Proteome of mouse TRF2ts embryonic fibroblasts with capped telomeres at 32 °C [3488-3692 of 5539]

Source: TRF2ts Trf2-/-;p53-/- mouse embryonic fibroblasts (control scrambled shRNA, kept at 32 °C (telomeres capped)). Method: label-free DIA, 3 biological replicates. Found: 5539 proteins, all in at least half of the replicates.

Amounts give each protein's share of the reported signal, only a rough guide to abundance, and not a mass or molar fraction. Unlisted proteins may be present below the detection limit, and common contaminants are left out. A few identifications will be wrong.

Rank	Gene	Protein id	Protein name	Amount (ppm)	Seen in
3488	Coq9	Q8K1Z0	Ubiquinone biosynthesis protein COQ9, mitochondrial	16	3/3
3489	Ube2s	Q921J4	Ubiquitin-conjugating enzyme E2 S	16	3/3
3490	Ttc4	Q8R3H9	Tetratricopeptide repeat protein 4	16	3/3
3491	Fmn1	Q05860	Formin-1	16	3/3
3492	LRWD1	Q8BUI3	Leucine-rich repeat and WD repeat-containing protein 1	16	3/3
3493	Rab11fip5	Q8R361	Rab11 family-interacting protein 5	16	3/3
3494	Ubac2	Q8R1K1	Ubiquitin-associated domain-containing protein 2	16	3/3
3495	Snx15	Q91WE1	Sorting nexin-15	16	3/3
3496	Pdk3	Q922H2	[Pyruvate dehydrogenase (acetyl-transferring)] kinase isozyme 3, mitochondrial	16	3/3
3497	Arhgef40	Q3UPH7	Rho guanine nucleotide exchange factor 40	16	3/3
3498	Nsd2	Q8BVE8	Histone-lysine N-methyltransferase NSD2	16	3/3
3499	Msln	Q61468	Mesothelin	16	3/3
3500	Snx18	Q91ZR2	Sorting nexin-18	16	3/3
3501	Stk4	Q9JI11	Serine/threonine-protein kinase 4	16	3/3
3502	Xpo7	Q9EPK7	Exportin-7	16	3/3
3503	Col4a1	P02463	Collagen alpha-1(IV) chain	16	3/3
3504	Med28	Q920D3	Mediator of RNA polymerase II transcription subunit 28	16	3/3
3505	Foxk2	Q3UCQ1	Forkhead box protein K2	16	3/3
3506	Lamtor1	Q9CQ22	Ragulator complex protein LAMTOR1	16	3/3
3507	Rrp36	Q3UFY0	Ribosomal RNA processing protein 36 homolog	16	3/3
3508	Eif3m	Q99JX4	Eukaryotic translation initiation factor 3 subunit M	16	3/3
3509	Nrf1	Q9WU00	Nuclear respiratory factor 1	16	3/3
3510	Sipa1l3	G3X9J0	Signal-induced proliferation-associated 1-like protein 3	16	3/3
3511	Arhgap23	Q69ZH9	Rho GTPase-activating protein 23	16	3/3
3512	Rfc5	Q9D0F6	Replication factor C subunit 5	16	3/3
3513	Ech1	O35459	Delta(3,5)-Delta(2,4)-dienoyl-CoA isomerase, mitochondrial	16	3/3
3514	Naxd	Q9CZ42	ATP-dependent (S)-NAD(P)H-hydrate dehydratase	16	3/3
3515	Polr1f	Q78WZ7	DNA-directed RNA polymerase I subunit RPA43	16	3/3
3516	Ncor1	Q60974	Nuclear receptor corepressor 1	16	3/3
3517	Cacna2d1	O08532	Voltage-dependent calcium channel subunit alpha-2/delta-1	16	3/3
3518	Micu2	Q8CD10	Calcium uptake protein 2, mitochondrial	16	3/3
3519	Scamp1	Q8K021	Secretory carrier-associated membrane protein 1	16	3/3
3520	Selenof	Q9ERR7	Selenoprotein F	16	3/3
3521	Arrb2	Q91YI4	Beta-arrestin-2	16	3/3
3522	Pak4	Q8BTW9	Serine/threonine-protein kinase PAK 4	16	3/3
3523	Myh14	Q6URW6	Myosin-14	16	3/3
3524	Dnaaf2	Q8BPI1	Protein kintoun	16	2/3
3525	Exoc3	Q6KAR6	Exocyst complex component 3	16	3/3
3526	Dlg3	P70175	Disks large homolog 3	16	3/3
3527	Kif3a	P28741	Kinesin-like protein KIF3A	16	3/3
3528	Abl2	Q4JIM5	Tyrosine-protein kinase ABL2	16	3/3
3529	Rab12	P35283	Ras-related protein Rab-12	16	3/3
3530	Hjurp	Q6PG16	Holliday junction recognition protein	16	3/3
3531	Vps37c	Q8R105	Vacuolar protein sorting-associated protein 37C	16	3/3
3532	Nol11	Q8BJW5	Nucleolar protein 11	16	3/3
3533	Fhod1	Q6P9Q4	FH1/FH2 domain-containing protein 1	16	3/3
3534	Thbs2	Q03350	Thrombospondin-2	16	3/3
3535	Frmd8	Q3UFK8	FERM domain-containing protein 8	16	3/3
3536	Amacr	O09174	Alpha-methylacyl-CoA racemase	16	3/3
3537	Zcchc10	Q9CX48	Zinc finger CCHC domain-containing protein 10	16	3/3
3538	Uqcc2	Q9CQY6	Ubiquinol-cytochrome c reductase complex assembly factor 2	15	3/3
3539	Thoc6	Q5U4D9	THO complex subunit 6 homolog	15	3/3
3540	Dhrs11	Q3U0B3	Dehydrogenase/reductase SDR family member 11	15	3/3
3541	Nck2	O55033	Cytoplasmic protein NCK2	15	3/3
3542	Abi2	P62484	Abl interactor 2	15	3/3
3543	Rabif	Q91X96	Guanine nucleotide exchange factor MSS4	15	3/3
3544	Eno2	P17183	Gamma-enolase	15	3/3
3545	Bcat2	O35855	Branched-chain-amino-acid aminotransferase, mitochondrial	15	3/3
3546	Prpsap2	Q8R574	Phosphoribosyl pyrophosphate synthase-associated protein 2	15	3/3
3547	Noc4l	Q8BHY2	Nucleolar complex protein 4 homolog	15	3/3
3548	Bag4	Q8CI61	BAG family molecular chaperone regulator 4	15	3/3
3549	Paip1	Q8VE62	Polyadenylate-binding protein-interacting protein 1	15	3/3
3550	Mark2	Q05512	Serine/threonine-protein kinase MARK2	15	3/3
3551	Supv3l1	Q80YD1	ATP-dependent RNA helicase SUPV3L1, mitochondrial	15	3/3
3552	Ngrn	Q99KS2	Neugrin	15	3/3
3553	Ivd	Q9JHI5	Isovaleryl-CoA dehydrogenase, mitochondrial	15	3/3
3554	Insr/Igf1r	P15208	Insulin receptor	15	3/3
3555	Acad8	Q9D7B6	Isobutyryl-CoA dehydrogenase, mitochondrial	15	3/3
3556	Pex16	Q91XC9	Peroxisomal membrane protein PEX16	15	3/3
3557	Trim56	Q80VI1	E3 ubiquitin-protein ligase TRIM56	15	3/3
3558	Erlec1	Q8VEH8	Endoplasmic reticulum lectin 1	15	3/3
3559	Kiaa1549	Q68FD9	UPF0606 protein KIAA1549	15	3/3
3560	Urb1	Q571H0	Nucleolar pre-ribosomal-associated protein 1	15	3/3
3561	Rock2	P70336	Rho-associated protein kinase 2	15	3/3
3562	Mrtfa	Q8K4J6	Myocardin-related transcription factor A	15	3/3
3563	Plod1	Q9R0E2	Procollagen-lysine,2-oxoglutarate 5-dioxygenase 1	15	3/3
3564	Sp3	O70494	Transcription factor Sp3	15	3/3
3565	Mtmr10	Q7TPM9	Myotubularin-related protein 10	15	3/3
3566	Mkln1	O89050	Muskelin	15	3/3
3567	Iap	P03975	IgE-binding protein	15	3/3
3568	Leng8	Q8CBY3	Leukocyte receptor cluster member 8 homolog	15	3/3
3569	Fam111a	Q9D2L9	Serine protease FAM111A	15	3/3
3570	Fam171a2	A2A699	Protein FAM171A2	15	3/3
3571	Hoxb9	P20615	Homeobox protein Hox-B9	15	3/3
3572	Plin2	P43883	Perilipin-2	15	3/3
3573	Tmx4	Q8C0L0	Thioredoxin-related transmembrane protein 4	15	3/3
3574	Rab3gap2	Q8BMG7	Rab3 GTPase-activating protein non-catalytic subunit	15	3/3
3575	Rnf25	Q9QZR0	E3 ubiquitin-protein ligase RNF25	15	3/3
3576	Rictor	Q6QI06	Rapamycin-insensitive companion of mTOR	15	3/3
3577	Spry2	Q9QXV8	Protein sprouty homolog 2	15	3/3
3578	Agtpbp1	Q641K1	Cytosolic carboxypeptidase 1	15	3/3
3579	Timm17b	Q9Z0V7	Mitochondrial import inner membrane translocase subunit Tim17-B	15	3/3
3580	Xrcc4	Q924T3	DNA repair protein XRCC4	15	3/3
3581	Sufu	Q9Z0P7	Suppressor of fused homolog	15	3/3
3582	Ndufs4	Q9CXZ1	NADH dehydrogenase [ubiquinone] iron-sulfur protein 4, mitochondrial	15	3/3
3583	Thoc3	Q8VE80	THO complex subunit 3	15	3/3
3584	Wbp2	P97765	WW domain-binding protein 2	15	3/3
3585	Slc12a9	Q99MR3	Solute carrier family 12 member 9	15	3/3
3586	Hip1	Q8VD75	Huntingtin-interacting protein 1	15	3/3
3587	Q91V76	Q91V76	Ester hydrolase C11orf54 homolog	15	3/3
3588	Pogz	Q8BZH4	Pogo transposable element with ZNF domain	15	3/3
3589	Fcho2	Q3UQN2	F-BAR domain only protein 2	15	3/3
3590	Trmt5	Q9D0C4	tRNA (guanine(37)-N(1))-methyltransferase	15	3/3
3591	Stag1	Q9D3E6	Cohesin subunit SA-1	15	3/3
3592	Dhrs7b	Q99J47	Dehydrogenase/reductase SDR family member 7B	15	3/3
3593	Las1l	A2BE28	Ribosomal biogenesis protein LAS1L	15	3/3
3594	Gclm	O09172	Glutamate--cysteine ligase regulatory subunit	15	3/3
3595	Isca2	Q9DCB8	Iron-sulfur cluster assembly 2 homolog, mitochondrial	15	3/3
3596	Q8R3Y5	Q8R3Y5	Uncharacterized protein C19orf47 homolog	15	3/3
3597	Gli3	Q61602	Transcriptional activator GLI3	15	3/3
3598	Rlim	Q9WTV7	E3 ubiquitin-protein ligase RLIM	15	3/3
3599	Trappc5	Q9CQA1	Trafficking protein particle complex subunit 5	15	3/3
3600	Pop7	Q9DCH2	Ribonuclease P protein subunit p20	15	3/3
3601	Adgrl2	Q8JZZ7	Adhesion G protein-coupled receptor L2	15	3/3
3602	Cit	P49025	Citron Rho-interacting kinase	15	3/3
3603	Ints6	Q6PCM2	Integrator complex subunit 6	15	3/3
3604	Gpt2	Q8BGT5	Alanine aminotransferase 2	15	3/3
3605	Mtmr6	Q8VE11	Phosphatidylinositol-3,5-bisphosphate 3-phosphatase MTMR6	15	3/3
3606	Sorbs3	Q9R1Z8	Vinexin	15	3/3
3607	Nr3c1	P06537	Glucocorticoid receptor	15	3/3
3608	Emc3	Q99KI3	ER membrane protein complex subunit 3	15	3/3
3609	Ubtd2	Q6PGH0	Ubiquitin domain-containing protein 2	15	3/3
3610	Smg8	Q8VE18	Nonsense-mediated mRNA decay factor SMG8	15	3/3
3611	Tnks	Q6PFX9	Poly [ADP-ribose] polymerase tankyrase-1	15	3/3
3612	Tars3	Q8BLY2	Threonine--tRNA ligase 2, cytoplasmic	15	3/3
3613	Fam193a	Q8CGI1	Protein FAM193A	15	3/3
3614	Rprd1a	Q8VDS4	Regulation of nuclear pre-mRNA domain-containing protein 1A	15	3/3
3615	Stx3	Q64704	Syntaxin-3	15	3/3
3616	Itga5	P11688	Integrin alpha-5	15	3/3
3617	Baiap2l1	Q9DBJ3	BAR/IMD domain-containing adapter protein 2-like 1	15	3/3
3618	Cxxc1	Q9CWW7	CXXC-type zinc finger protein 1	15	3/3
3619	Nsun4	Q9CZ57	5-cytosine rRNA methyltransferase NSUN4	15	3/3
3620	Pou2f1	P25425	POU domain, class 2, transcription factor 1	15	3/3
3621	Ddx3y	Q62095	ATP-dependent RNA helicase DDX3Y	15	3/3
3622	Tpbg	Q9Z0L0	Trophoblast glycoprotein	15	3/3
3623	Obi1	Q8K2Y0	ORC ubiquitin ligase 1	15	3/3
3624	Galk2	Q68FH4	N-acetylgalactosamine kinase	15	3/3
3625	Acyp2	P56375	Acylphosphatase-2	15	3/3
3626	Pdcl	Q9DBX2	Phosducin-like protein	15	3/3
3627	Efnb2	P52800	Ephrin-B2	15	3/3
3628	Spen	Q62504	Msx2-interacting protein	15	3/3
3629	Ctdspl2	Q8BG15	CTD small phosphatase-like protein 2	15	3/3
3630	Tnrc6b	Q8BKI2	Trinucleotide repeat-containing gene 6B protein	15	3/3
3631	Ecm1	Q61508	Extracellular matrix protein 1	15	3/3
3632	Mapkapk2	P49138	MAP kinase-activated protein kinase 2	15	3/3
3633	Med21	Q9CQ39	Mediator of RNA polymerase II transcription subunit 21	15	3/3
3634	Ppcs	Q8VDG5	Phosphopantothenate--cysteine ligase	15	3/3
3635	Ess2	O70279	Splicing factor ESS-2 homolog	15	3/3
3636	Cript	O70333	Cysteine-rich PDZ-binding protein	15	3/3
3637	Alkbh3	Q8K1E6	Alpha-ketoglutarate-dependent dioxygenase alkB homolog 3	15	3/3
3638	Vamp7	P70280	Vesicle-associated membrane protein 7	15	3/3
3639	Emc4	Q9CZX9	ER membrane protein complex subunit 4	15	3/3
3640	Lypla1	P97823	Acyl-protein thioesterase 1	15	3/3
3641	Cenph	Q9QYM8	Centromere protein H	15	3/3
3642	Prrx1	P63013	Paired mesoderm homeobox protein 1	15	3/3
3643	Kin	Q8K339	DNA/RNA-binding protein KIN17	15	3/3
3644	Ank3	G5E8K5	Ankyrin-3	15	3/3
3645	Dlk1	Q09163	Protein delta homolog 1	15	3/3
3646	Clp1	Q99LI9	Polyribonucleotide 5'-hydroxyl-kinase Clp1	15	3/3
3647	Tex30	Q3TUU5	Testis-expressed protein 30	15	3/3
3648	Tmem109	Q3UBX0	Voltage-gated monoatomic cation channel TMEM109	15	3/3
3649	Snupn	Q80W37	Snurportin-1	15	3/3
3650	Keap1	Q9Z2X8	Kelch-like ECH-associated protein 1	15	3/3
3651	Git1	Q68FF6	ARF GTPase-activating protein GIT1	14	3/3
3652	Setd3	Q91WC0	Actin-histidine N-methyltransferase	14	3/3
3653	Nup160	Q9Z0W3	Nuclear pore complex protein Nup160	14	3/3
3654	Ncaph2	Q8BSP2	Condensin-2 complex subunit H2	14	3/3
3655	Acbd3	Q8BMP6	Golgi resident protein GCP60	14	3/3
3656	Mrc2	Q64449	C-type mannose receptor 2	14	3/3
3657	Itsn2	Q9Z0R6	Intersectin-2	14	3/3
3658	Ttk	P35761	Dual specificity protein kinase TTK	14	3/3
3659	Dcaf10	A2AKB9	DDB1- and CUL4-associated factor 10	14	3/3
3660	Tubgcp6	G5E8P0	Gamma-tubulin complex component 6	14	3/3
3661	Ankrd10	Q99LW0	Ankyrin repeat domain-containing protein 10	14	3/3
3662	Mtr	A6H5Y3	Methionine synthase	14	3/3
3663	Uncx/Prrx1/Prrx2	O08934	Homeobox protein unc-4 homolog	14	3/3
3664	Kif3b	Q61771	Kinesin-like protein KIF3B	14	3/3
3665	Lman2	Q9DBH5	Vesicular integral-membrane protein VIP36	14	3/3
3666	Ppp1r13l	Q5I1X5	RelA-associated inhibitor	14	3/3
3667	Alkbh5	Q3TSG4	RNA demethylase ALKBH5	14	3/3
3668	Wdr81	Q5ND34	WD repeat-containing protein 81	14	3/3
3669	Relch	Q148V7	RAB11-binding protein RELCH	14	3/3
3670	Rnf187	Q8BFX1	E3 ubiquitin-protein ligase RNF187	14	3/3
3671	Rpap1	Q80TE0	RNA polymerase II-associated protein 1	14	3/3
3672	Atf3	Q60765	Cyclic AMP-dependent transcription factor ATF-3	14	3/3
3673	Usp16	Q99LG0	Ubiquitin carboxyl-terminal hydrolase 16	14	3/3
3674	Ppp3cb	P48453	Serine/threonine-protein phosphatase 2B catalytic subunit beta isoform	14	3/3
3675	Mxra8	Q9DBV4	Matrix remodeling-associated protein 8	14	3/3
3676	Tanc2	A2A690	Protein TANC2	14	3/3
3677	Mfsd1	Q9DC37	Lysosomal dipeptide transporter MFSD1	14	3/3
3678	Nxn	P97346	Nucleoredoxin	14	3/3
3679	Phlda1	Q62392	Pleckstrin homology-like domain family A member 1	14	3/3
3680	Mrps27	Q8BK72	Small ribosomal subunit protein mS27	14	3/3
3681	Coprs	Q9CQ13	Coordinator of PRMT5 and differentiation stimulator	14	3/3
3682	Arhgap17	Q3UIA2	Rho GTPase-activating protein 17	14	3/3
3683	Pwwp3a	Q6DID5	PWWP domain-containing DNA repair factor 3A	14	3/3
3684	Naa38	Q9D2U5	N-alpha-acetyltransferase 38, NatC auxiliary subunit	14	3/3
3685	Ncapd3	Q6ZQK0	Condensin-2 complex subunit D3	14	3/3
3686	Gpsm1	Q6IR34	G-protein-signaling modulator 1	14	3/3
3687	Cth	Q8VCN5	Cystathionine gamma-lyase	14	3/3
3688	P3h1	Q3V1T4	Prolyl 3-hydroxylase 1	14	3/3
3689	Alas1	Q8VC19	5-aminolevulinate synthase, non-specific, mitochondrial	14	3/3
3690	Piezo1	E2JF22	Piezo-type mechanosensitive ion channel component 1	14	3/3
3691	Anapc4	Q91W96	Anaphase-promoting complex subunit 4	14	3/3
3692	Mid1	O70583	E3 ubiquitin-protein ligase Midline-1	14	3/3